**Zea mays Glutamate-oxaloacetate transaminase5 (LOC100274472)**

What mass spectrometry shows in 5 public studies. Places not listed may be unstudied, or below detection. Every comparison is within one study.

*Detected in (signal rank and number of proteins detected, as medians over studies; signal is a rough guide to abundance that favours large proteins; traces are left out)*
* root — no. 390 of 1600 (4 studies, 310 to 3100)
* root (Zea mays with Herbaspirillum seropedicae) — no. 370 of 1000 (1 study)
* leaf — no. 800 of 1500 (1 study)

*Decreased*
* leaves of popcorn maize seedlings of the osmotic-tolerant inbred line 1824-2 | PEG osmotic stress vs control in tolerant line | 2.1x (n=3)
* roots of popcorn maize seedlings of the osmotic-sensitive inbred line 1877-3 | PEG osmotic stress vs control in sensitive line | 2x (n=3)